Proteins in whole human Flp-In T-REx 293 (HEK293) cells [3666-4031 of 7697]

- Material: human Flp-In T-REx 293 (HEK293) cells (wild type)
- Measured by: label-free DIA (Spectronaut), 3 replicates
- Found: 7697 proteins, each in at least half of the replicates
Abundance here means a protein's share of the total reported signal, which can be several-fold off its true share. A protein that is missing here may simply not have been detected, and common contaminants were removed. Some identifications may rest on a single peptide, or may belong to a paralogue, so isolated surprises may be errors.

rank	gene name	description	abundance (ppm)
3666	AIF1L	Allograft inflammatory factor 1-like	28
3667	GBE1	1,4-alpha-glucan-branching enzyme	28
3668	GOLGA2	Golgin subfamily A member 2	28
3669	ZPR1	Zinc finger protein ZPR1	28
3670	KIAA0319L	Dyslexia-associated protein KIAA0319-like protein	28
3671	DIAPH3	Protein diaphanous homolog 3	28
3672	DNAJC13	DnaJ homolog subfamily C member 13	28
3673	TXNDC15	Thioredoxin domain-containing protein 15	28
3674	MTMR6	Phosphatidylinositol-3,5-bisphosphate 3-phosphatase MTMR6	28
3675	PHF3	PHD finger protein 3	28
3676	KNOP1	Lysine-rich nucleolar protein 1	28
3677	ARFGAP2	ADP-ribosylation factor GTPase-activating protein 2	28
3678	ERAL1	GTPase Era, mitochondrial	27
3679	MTA3	Metastasis-associated protein MTA3	27
3680	INTS4	Integrator complex subunit 4	27
3681	PKP2	Plakophilin-2	27
3682	SLC1A3	Excitatory amino acid transporter 1	27
3683	LIMS1	LIM and senescent cell antigen-like-containing domain protein 1	27
3684	MAX	Protein max	27
3685	MCAT	Malonyl-CoA-acyl carrier protein transacylase, mitochondrial	27
3686	RAI1	Retinoic acid-induced protein 1	27
3687	SMIM26	Small integral membrane protein 26	27
3688	UBE2H	Ubiquitin-conjugating enzyme E2 H	27
3689	GCFC2	Intron Large complex component GCFC2	27
3690	GPN3	GPN-loop GTPase 3	27
3691	TAX1BP3	Tax1-binding protein 3	27
3692	TMEM106B	Transmembrane protein 106B	27
3693	TOP3A	DNA topoisomerase 3-alpha	27
3694	PRKCD	Protein kinase C delta type	27
3695	ELMO2	Engulfment and cell motility protein 2	27
3696	RBBP9	Serine hydrolase RBBP9	27
3697	RPL26L1	Ribosomal protein uL24-like	27
3698	ZBTB39	Zinc finger and BTB domain-containing protein 39	27
3699	TRIO	Triple functional domain protein	27
3700	TADA2B	Transcriptional adapter 2-beta	27
3701	INPP4A	Inositol polyphosphate-4-phosphatase type I A	27
3702	HMG20A	High mobility group protein 20A	27
3703	LYN	Tyrosine-protein kinase Lyn	27
3704	HMGCL	Hydroxymethylglutaryl-CoA lyase, mitochondrial	27
3705	HSPA2	Heat shock-related 70 kDa protein 2	27
3706	BCL2L13	Bcl-2-like protein 13	27
3707	APIP	Methylthioribulose-1-phosphate dehydratase	27
3708	KCTD15	BTB/POZ domain-containing protein KCTD15	27
3709	ERO1B	ERO1-like protein beta	27
3710	ZWINT	Outer kinetochore KNL1 complex subunit ZWINT	27
3711	PLD2	Phospholipase D2	27
3712	TIPIN	TIMELESS-interacting protein	27
3713	UBQLN2	Ubiquilin-2	27
3714	GTF2H2C	General transcription factor IIH subunit 2-like protein	27
3715	MRPL55	Large ribosomal subunit protein mL55	27
3716	MPC1	Mitochondrial pyruvate carrier 1	27
3717	KIF14	Kinesin-like protein KIF14	27
3718	SRGAP2	SLIT-ROBO Rho GTPase-activating protein 2	27
3719	MRPL27	Large ribosomal subunit protein bL27m	27
3720	PEX14	Peroxisomal membrane protein PEX14	27
3721	PRKACA	cAMP-dependent protein kinase catalytic subunit alpha	27
3722	FBXL18	F-box/LRR-repeat protein 18	27
3723	CD320	CD320 antigen	27
3724	CHMP3	Charged multivesicular body protein 3	27
3725	OSBPL3	Oxysterol-binding protein-related protein 3	27
3726	MPDZ	Multiple PDZ domain protein	27
3727	NRDE2	Nuclear exosome regulator NRDE2	27
3728	CDV3	Protein CDV3 homolog	27
3729	SEC11C	Signal peptidase complex catalytic subunit SEC11C	27
3730	DHRS7	Dehydrogenase/reductase SDR family member 7	27
3731	IREB2	Iron-responsive element-binding protein 2	27
3732	CDC25C	M-phase inducer phosphatase 3	27
3733	EPDR1	Mammalian ependymin-related protein 1	27
3734	CCNB2	G2/mitotic-specific cyclin-B2	27
3735	GLDC	Glycine dehydrogenase (decarboxylating), mitochondrial	27
3736	MYO5A	Unconventional myosin-Va	27
3737	CASP2	Caspase-2	27
3738	TOMM7	Mitochondrial import receptor subunit TOM7 homolog	27
3739	RIOX2	Ribosomal oxygenase 2	27
3740	ARFGEF1	Brefeldin A-inhibited guanine nucleotide-exchange protein 1	27
3741	ZNHIT6	Box C/D snoRNA protein 1	27
3742	NDUFB8	NADH dehydrogenase [ubiquinone] 1 beta subcomplex subunit 8, mitochondrial	27
3743	NSRP1	Nuclear speckle splicing regulatory protein 1	27
3744	SDK1	Protein sidekick-1	27
3745	LONP2	Lon protease homolog 2, peroxisomal	27
3746	SPCS1	Signal peptidase complex subunit 1	27
3747	MKRN2	E3 ubiquitin-protein ligase makorin-2	27
3748	FOXO3	Forkhead box protein O3	27
3749	SGF29	SAGA-associated factor 29	27
3750	RABL3	Rab-like protein 3	27
3751	NCOR1	Nuclear receptor corepressor 1	27
3752	R3HCC1	R3H and coiled-coil domain-containing protein 1	27
3753	RBMX2	RNA-binding motif protein, X-linked 2	27
3754	NDUFAF4	NADH dehydrogenase [ubiquinone] 1 alpha subcomplex assembly factor 4	27
3755	MSMO1	Methylsterol monooxygenase 1	26
3756	EXOC3	Exocyst complex component 3	26
3757	DTL	Denticleless protein homolog	26
3758	MBD3	Methyl-CpG-binding domain protein 3	26
3759	LMCD1	LIM and cysteine-rich domains protein 1	26
3760	FTSJ1	tRNA (cytidine(32)/guanosine(34)-2'-O)-methyltransferase	26
3761	GOLGB1	Golgin subfamily B member 1	26
3762	ELP6	Elongator complex protein 6	26
3763	VPS11	Vacuolar protein sorting-associated protein 11 homolog	26
3764	INTS14	Integrator complex subunit 14	26
3765	RNF123	E3 ubiquitin-protein ligase RNF123	26
3766	ATR	Serine/threonine-protein kinase ATR	26
3767	ABHD12	Lysophosphatidylserine lipase ABHD12	26
3768	PIK3R1	Phosphatidylinositol 3-kinase regulatory subunit alpha	26
3769	HMGXB4	HMG domain-containing protein 4	26
3770	CTSL	Procathepsin L	26
3771	SYNE1	Nesprin-1	26
3772	FOXC1	Forkhead box protein C1	26
3773	APH1A	Gamma-secretase subunit APH-1A	26
3774	CCDC174	Coiled-coil domain-containing protein 174	26
3775	PHKA2	Phosphorylase b kinase regulatory subunit alpha, liver isoform	26
3776	SLC39A14	Metal cation symporter ZIP14	26
3777	ATF7IP	Activating transcription factor 7-interacting protein 1	26
3778	TRIM24	Transcription intermediary factor 1-alpha	26
3779	FNBP4	Formin-binding protein 4	26
3780	NSUN4	5-cytosine rRNA methyltransferase NSUN4	26
3781	HNRNPLL	Heterogeneous nuclear ribonucleoprotein L-like	26
3782	RWDD1	RWD domain-containing protein 1	26
3783	RDH13	Retinol dehydrogenase 13	26
3784	FAM114A2	Protein FAM114A2	26
3785	STK38	Serine/threonine-protein kinase 38	26
3786	LYPLA2	Acyl-protein thioesterase 2	26
3787	CHST14	Carbohydrate sulfotransferase 14	26
3788	RNF126	E3 ubiquitin-protein ligase RNF126	26
3789	CD276	CD276 antigen	26
3790	NAF1	H/ACA ribonucleoprotein complex non-core subunit NAF1	26
3791	CALCOCO2	Calcium-binding and coiled-coil domain-containing protein 2	26
3792	ZC3H18	Zinc finger CCCH domain-containing protein 18	26
3793	ELL	RNA polymerase II elongation factor ELL	26
3794	SMIM12	Small integral membrane protein 12	26
3795	SNAP47	Synaptosomal-associated protein 47	26
3796	NISCH	Nischarin	26
3797	RAMAC	RNA guanine-N7 methyltransferase activating subunit	26
3798	YOD1	Ubiquitin thioesterase OTU1	26
3799	BUB1B	Mitotic checkpoint serine/threonine-protein kinase BUB1 beta	26
3800	CRYZL1	Quinone oxidoreductase-like protein 1	26
3801	CBL	E3 ubiquitin-protein ligase CBL	26
3802	NMNAT1	Nicotinamide/nicotinic acid mononucleotide adenylyltransferase 1	26
3803	DYNC2H1	Cytoplasmic dynein 2 heavy chain 1	26
3804	DNAJB12	DnaJ homolog subfamily B member 12	26
3805	UGT8	2-hydroxyacylsphingosine 1-beta-galactosyltransferase	26
3806	SLC44A1	Choline transporter-like protein 1	26
3807	BECN1	Beclin-1	26
3808	CTSA	Lysosomal protective protein	26
3809	CCDC12	Coiled-coil domain-containing protein 12	26
3810	STK24	Serine/threonine-protein kinase 24	26
3811	TM9SF1	Transmembrane 9 superfamily member 1	26
3812	MRRF	Ribosome-recycling factor, mitochondrial	26
3813	RCE1	CAAX prenyl protease 2	26
3814	HOOK3	Protein Hook homolog 3	26
3815	NSMCE1	Non-structural maintenance of chromosomes element 1 homolog	26
3816	RABGEF1	Rab5 GDP/GTP exchange factor	26
3817	PTK7	Inactive tyrosine-protein kinase 7	26
3818	RAD51C	DNA repair protein RAD51 homolog 3	26
3819	MAP4K5	Mitogen-activated protein kinase kinase kinase kinase 5	26
3820	DNAJC17	DnaJ homolog subfamily C member 17	26
3821	AGTRAP	Type-1 angiotensin II receptor-associated protein	26
3822	CLTB	Clathrin light chain B	26
3823	NEU1	Sialidase-1	26
3824	HEXIM1	Protein HEXIM1	26
3825	SGPL1	Sphingosine-1-phosphate lyase 1	26
3826	PEX1	Peroxisomal ATPase PEX1	26
3827	PPOX	Protoporphyrinogen oxidase	26
3828	DCAKD	Dephospho-CoA kinase domain-containing protein	26
3829	DNPEP	Aspartyl aminopeptidase	26
3830	WDR83	WD repeat domain-containing protein 83	26
3831	GOLT1B	Vesicle transport protein GOT1B	26
3832	VPS72	Vacuolar protein sorting-associated protein 72 homolog	26
3833	MPHOSPH6	M-phase phosphoprotein 6	26
3834	TTC5	Tetratricopeptide repeat protein 5	26
3835	DXO	Decapping and exoribonuclease protein	25
3836	RRN3	RNA polymerase I-specific transcription initiation factor RRN3	25
3837	UFSP2	Ufm1-specific protease 2	25
3838	CD55	Complement decay-accelerating factor	25
3839	BCAS2	Pre-mRNA-splicing factor SPF27	25
3840	GCC1	GRIP and coiled-coil domain-containing protein 1	25
3841	BASP1	Brain acid soluble protein 1	25
3842	SLC12A4	Solute carrier family 12 member 4	25
3843	BRD1	Bromodomain-containing protein 1	25
3844	RMND5A	E3 ubiquitin-protein transferase RMND5A	25
3845	ITCH	E3 ubiquitin-protein ligase Itchy homolog	25
3846	MPHOSPH8	M-phase phosphoprotein 8	25
3847	HAUS8	HAUS augmin-like complex subunit 8	25
3848	NF2	Merlin	25
3849	B3GAT3	Galactosylgalactosylxylosylprotein 3-beta-glucuronosyltransferase 3	25
3850	TIMM29	Mitochondrial import inner membrane translocase subunit Tim29	25
3851	UBE2Q1	Ubiquitin-conjugating enzyme E2 Q1	25
3852	VPS13A	Intermembrane lipid transfer protein VPS13A	25
3853	CLCN7	H(+)/Cl(-) exchange transporter 7	25
3854	PRKG1	cGMP-dependent protein kinase 1	25
3855	MTMR1	Phosphatidylinositol-3-phosphate phosphatase MTMR1	25
3856	TPBG	Trophoblast glycoprotein	25
3857	KIF21A	Kinesin-like protein KIF21A	25
3858	ERGIC2	Endoplasmic reticulum-Golgi intermediate compartment protein 2	25
3859	CSNK1G3	Casein kinase I isoform gamma-3	25
3860	SLC30A1	Proton-coupled zinc antiporter SLC30A1	25
3861	MINDY3	Ubiquitin carboxyl-terminal hydrolase MINDY-3	25
3862	ENDOG	Endonuclease G, mitochondrial	25
3863	ARMC1	Armadillo repeat-containing protein 1	25
3864	QPCTL	Glutaminyl-peptide cyclotransferase-like protein	25
3865	RAP1A	Ras-related protein Rap-1A	25
3866	CD151	CD151 antigen	25
3867	NUSAP1	Nucleolar and spindle-associated protein 1	25
3868	BCL7A	B-cell CLL/lymphoma 7 protein family member A	25
3869	HS2ST1	Heparan sulfate 2-O-sulfotransferase 1	25
3870	ULK3	Serine/threonine-protein kinase ULK3	25
3871	MLF2	Myeloid leukemia factor 2	25
3872	HTATIP2	Protein HTATIP2	25
3873	TTC13	Tetratricopeptide repeat protein 13	25
3874	AKAP17A	A-kinase anchor protein 17A	25
3875	RAI14	Ankycorbin	25
3876	WDR33	pre-mRNA 3' end processing protein WDR33	25
3877	CMSS1	Protein CMSS1	25
3878	PHF10	PHD finger protein 10	25
3879	GTF2E2	Transcription initiation factor IIE subunit beta	25
3880	TOR1B	Torsin-1B	25
3881	TMEM160	Transmembrane protein 160	25
3882	WDR45	WD repeat domain phosphoinositide-interacting protein 4	25
3883	VAC14	Protein VAC14 homolog	25
3884	XPNPEP3	Xaa-Pro aminopeptidase 3	25
3885	ASPSCR1	Tether containing UBX domain for GLUT4	25
3886	NF1	Neurofibromin	25
3887	SH3BGRL2	SH3 domain-binding glutamic acid-rich-like protein 2	25
3888	C19orf47	Uncharacterized protein C19orf47	25
3889	CUX1	Homeobox protein cut-like 1	25
3890	ACSF3	Malonate--CoA ligase ACSF3, mitochondrial	25
3891	ANO6	Anoctamin-6	25
3892	RPP21	Ribonuclease P protein subunit p21	25
3893	DCTN5	Dynactin subunit 5	25
3894	MBOAT2	Membrane-bound glycerophospholipid O-acyltransferase 2	25
3895	CLTA	Clathrin light chain A	25
3896	EHMT1	Histone-lysine N-methyltransferase EHMT1	25
3897	MAP3K7	Mitogen-activated protein kinase kinase kinase 7	25
3898	CIZ1	Cip1-interacting zinc finger protein	25
3899	WASHC4	WASH complex subunit 4	25
3900	POM121	Nuclear envelope pore membrane protein POM 121	25
3901	FOXRED2	FAD-dependent oxidoreductase domain-containing protein 2	25
3902	ZFHX3	Zinc finger homeobox protein 3	25
3903	HINT3	Adenosine 5'-monophosphoramidase HINT3	25
3904	WASH3P/WASH2P	Putative WAS protein family homolog 3	25
3905	SSU72	RNA polymerase II subunit A C-terminal domain phosphatase SSU72	25
3906	DDX28	Probable ATP-dependent RNA helicase DDX28	25
3907	ZNF346	Zinc finger protein 346	25
3908	TUT7	Terminal uridylyltransferase 7	25
3909	SAMD4B	Protein Smaug homolog 2	25
3910	CLPP	ATP-dependent Clp protease proteolytic subunit, mitochondrial	25
3911	ATG16L1	Autophagy-related protein 16-1	25
3912	WDCP	WD repeat and coiled-coil-containing protein	25
3913	UBQLN4	Ubiquilin-4	24
3914	TMEM192	Transmembrane protein 192	24
3915	FOXP1	Forkhead box protein P1	24
3916	PTDSS2	Phosphatidylserine synthase 2	24
3917	MAP7D3	MAP7 domain-containing protein 3	24
3918	TMEM14C	Transmembrane protein 14C	24
3919	PRORP	Mitochondrial ribonuclease P catalytic subunit	24
3920	OSTF1	Osteoclast-stimulating factor 1	24
3921	MTCL1	Microtubule cross-linking factor 1	24
3922	ALG10B	Dol-P-Glc:Glc(2)Man(9)GlcNAc(2)-PP-Dol alpha-1,2-glucosyltransferase	24
3923	PON2	Serum paraoxonase/arylesterase 2	24
3924	CHEK2	Serine/threonine-protein kinase Chk2	24
3925	BICD2	Protein bicaudal D homolog 2	24
3926	UBXN6	UBX domain-containing protein 6	24
3927	KNSTRN	Small kinetochore-associated protein	24
3928	ESPL1	Separin	24
3929	CLN5	Bis(monoacylglycero)phosphate synthase CLN5	24
3930	QKI	KH domain-containing RNA-binding protein QKI	24
3931	POLR2I	DNA-directed RNA polymerase II subunit RPB9	24
3932	DLG3	Disks large homolog 3	24
3933	GNB4	Guanine nucleotide-binding protein subunit beta-4	24
3934	SPR	Sepiapterin reductase	24
3935	PLGRKT	Plasminogen receptor (KT)	24
3936	PIP4K2B	Phosphatidylinositol 5-phosphate 4-kinase type-2 beta	24
3937	GSTM2	Glutathione S-transferase Mu 2	24
3938	LLPH	Protein LLP homolog	24
3939	TMEM9	Proton-transporting V-type ATPase complex assembly regulator TMEM9	24
3940	UBR2	E3 ubiquitin-protein ligase UBR2	24
3941	TLK2	Serine/threonine-protein kinase tousled-like 2	24
3942	NARS2	Asparaginyl-tRNA synthetase	24
3943	OSBPL9	Oxysterol-binding protein-related protein 9	24
3944	RPS6KA1	Ribosomal protein S6 kinase alpha-1	24
3945	MALT1	Mucosa-associated lymphoid tissue lymphoma translocation protein 1	24
3946	HMOX2	Heme oxygenase 2	24
3947	DDX51	ATP-dependent RNA helicase DDX51	24
3948	PCCB	Propionyl-CoA carboxylase beta chain, mitochondrial	24
3949	NEDD1	Protein NEDD1	24
3950	LAMTOR2	Ragulator complex protein LAMTOR2	24
3951	CTDSPL2	CTD small phosphatase-like protein 2	24
3952	MEPCE	7SK snRNA methylphosphate capping enzyme	24
3953	PRPF18	Pre-mRNA-splicing factor 18	24
3954	SRFBP1	Serum response factor-binding protein 1	24
3955	PIBF1	Progesterone-induced-blocking factor 1	24
3956	CAPG	Macrophage-capping protein	24
3957	SLC1A4	Neutral amino acid transporter A	24
3958	ARV1	Protein ARV1	24
3959	SHC1	SHC-transforming protein 1	24
3960	JMY	Junction-mediating and -regulatory protein	24
3961	MED27	Mediator of RNA polymerase II transcription subunit 27	24
3962	CST3	Cystatin-C	24
3963	CDK12	Cyclin-dependent kinase 12	24
3964	SPDL1	Protein Spindly	24
3965	KDSR	3-ketodihydrosphingosine reductase	24
3966	SH3PXD2B	SH3 and PX domain-containing protein 2B	24
3967	TYK2	Non-receptor tyrosine-protein kinase TYK2	24
3968	BIRC5	Baculoviral IAP repeat-containing protein 5	24
3969	MARCKSL1	MARCKS-related protein	24
3970	GATA6	Transcription factor GATA-6	24
3971	MAPK9	Mitogen-activated protein kinase 9	24
3972	WDR62	WD repeat-containing protein 62	24
3973	USP13	Ubiquitin carboxyl-terminal hydrolase 13	24
3974	COMMD9	COMM domain-containing protein 9	24
3975	MIB1	E3 ubiquitin-protein ligase MIB1	24
3976	COG8	Conserved oligomeric Golgi complex subunit 8	24
3977	SLC19A1	Reduced folate transporter	24
3978	NME7	Nucleoside diphosphate kinase homolog 7	24
3979	MED16	Mediator of RNA polymerase II transcription subunit 16	24
3980	EPS8	Epidermal growth factor receptor kinase substrate 8	24
3981	HTT	Huntingtin	24
3982	NSMCE4A	Non-structural maintenance of chromosomes element 4 homolog A	24
3983	TSEN54	tRNA-splicing endonuclease subunit Sen54	24
3984	STX5	Syntaxin-5	24
3985	ISG20L2	Interferon-stimulated 20 kDa exonuclease-like 2	24
3986	MPP7	MAGUK p55 subfamily member 7	24
3987	LDLR	Low-density lipoprotein receptor	24
3988	FPGS	Folylpolyglutamate synthase, mitochondrial	24
3989	FNBP1	Formin-binding protein 1	24
3990	MAGED4	Melanoma-associated antigen D4	24
3991	ELOA	Elongin-A	24
3992	USP32	Ubiquitin carboxyl-terminal hydrolase 32	24
3993	PRTFDC1	Phosphoribosyltransferase domain-containing protein 1	24
3994	JAM3	Junctional adhesion molecule C	24
3995	CCNL1	Cyclin-L1	24
3996	PRKAB1	5'-AMP-activated protein kinase subunit beta-1	24
3997	SCD5	Stearoyl-CoA desaturase 5	24
3998	PIP4K2A	Phosphatidylinositol 5-phosphate 4-kinase type-2 alpha	24
3999	TTC9C	Tetratricopeptide repeat protein 9C	24
4000	CTDNEP1	CTD nuclear envelope phosphatase 1	24
4001	HPS6	BLOC-2 complex member HPS6	23
4002	NIPSNAP3A	Protein NipSnap homolog 3A	23
4003	TRAFD1	TRAF-type zinc finger domain-containing protein 1	23
4004	FNDC3A	Fibronectin type-III domain-containing protein 3A	23
4005	KRAS	GTPase KRas	23
4006	VPS16	Vacuolar protein sorting-associated protein 16 homolog	23
4007	C17orf75	Protein Njmu-R1	23
4008	MRPL47	Large ribosomal subunit protein uL29m	23
4009	TRIM4	E3 ubiquitin-protein ligase TRIM4	23
4010	HYPK	Huntingtin-interacting protein K	23
4011	PLPP3	Phospholipid phosphatase 3	23
4012	NCBP2AS2	Protein NCBP2AS2	23
4013	TTI2	TELO2-interacting protein 2	23
4014	POLR3E	DNA-directed RNA polymerase III subunit RPC5	23
4015	SYNJ2BP	Synaptojanin-2-binding protein	23
4016	FYN	Tyrosine-protein kinase Fyn	23
4017	TMEM256	Transmembrane protein 256	23
4018	ABI1	Abl interactor 1	23
4019	BNIP1	Vesicle transport protein SEC20	23
4020	BCL10	B-cell lymphoma/leukemia 10	23
4021	EPHB3	Ephrin type-B receptor 3	23
4022	BMI1	Polycomb complex protein BMI-1	23
4023	AGPAT4	1-acyl-sn-glycerol-3-phosphate acyltransferase delta	23
4024	HIKESHI	Protein Hikeshi	23
4025	JADE3	Protein Jade-3	23
4026	BPGM	Bisphosphoglycerate mutase	23
4027	RMDN3	Regulator of microtubule dynamics protein 3	23
4028	LIMD1	LIM domain-containing protein 1	23
4029	ATL3	Atlastin-3	23
4030	NADK	NAD kinase	23
4031	MECP2	Methyl-CpG-binding protein 2	23